## At2g19680, Copia-like retroelement pol polyprotein in Arabidopsis thaliana

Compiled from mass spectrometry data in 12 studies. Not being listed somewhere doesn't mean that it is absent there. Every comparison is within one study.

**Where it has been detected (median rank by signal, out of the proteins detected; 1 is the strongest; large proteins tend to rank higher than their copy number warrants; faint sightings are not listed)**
- whole plant  rank 1800 of 4800 (4 studies, 1100 to 3300)
- shoot  rank 2200 of 3700 (1 study)
- root  rank 2900 of 6200 (2 studies, 2000 to 3800)
- leaf  rank 2300 of 3700 (1 study)
- seedling  rank 2600 of 4300 (3 studies, 2200 to 4400)
- seed  rank 3700 of 7800 (1 study)

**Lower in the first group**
- nitrogen starvation vs control with nitrogen, in atg7 knockout, in Arabidopsis thaliana plants: 1.6× (n=4)

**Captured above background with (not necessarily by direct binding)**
- CASP1-TurboID vs cytosolic TurboID, in streptavidin pull-downs from roots of Arabidopsis thaliana seedlings fed biotin: quantified only in CASP1-TurboID (n=3)
- CASP1-TurboID vs plasma membrane TurboID (SYP122), in streptavidin pull-downs from roots of Arabidopsis thaliana seedlings fed biotin: quantified only in CASP1-TurboID (n=3)